# Bos taurus TOLLIP (Toll-interacting protein) [Q2LGB5]

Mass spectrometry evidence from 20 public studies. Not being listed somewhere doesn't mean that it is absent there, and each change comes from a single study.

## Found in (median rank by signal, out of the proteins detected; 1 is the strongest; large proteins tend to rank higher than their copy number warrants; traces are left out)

* anterior pituitary	#830 of 3800 (1 study)
* milk somatic cells	#530 of 1500 (1 study)
* granulosa cells	#980 of 4100 (1 study)
* cerebral cortex	#600 of 1200 (1 study)
* vitreous humor	#610 of 1200 (1 study)
* kidney	#1600 of 5200 (1 study)
* 4-6 cell embryo	#880 of 1600 (1 study)
* MDBK cells	#1200 of 3100 (1 study)
* MDBK cells (Bos taurus with Caprine alphaherpesvirus 1)	#1300 of 3100 (1 study)
* arcuate nucleus	#1700 of 4300 (1 study)
* embryo	#1100 of 1700 (1 study)
* sperm	#1500 of 2500 (1 study)
* rumen epithelium	#1700 of 3000 (1 study)
* submandibular gland	#1800 of 3100 (1 study)
* testis	#2100 of 4400 (1 study)
* myoblasts	#2300 of 4800 (1 study)

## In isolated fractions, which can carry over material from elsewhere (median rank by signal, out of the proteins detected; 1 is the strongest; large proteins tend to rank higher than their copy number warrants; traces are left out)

* milk, extracellular vesicles	#82 of 500 (1 study)
* seminal plasma, extracellular vesicles	#170 of 1800 (1 study)
* vitreous humor, extracellular vesicles	#280 of 970 (1 study)
* uterine fluid, extracellular vesicles	#420 of 2100 (1 study)
* oviduct, decellularized extracellular matrix	#690 of 2500 (1 study)

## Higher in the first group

* estrous cycle day 8-12 vs day 5-7, in corpus luteum of German Fleckvieh dairy cows: 1.5x (n=8)
* conventional differentiation medium vs undifferentiated myoblasts in myoblast medium, in primary bovine myoblast lines derived from skeletal muscle and expanded in culture: 2.2x (n=2)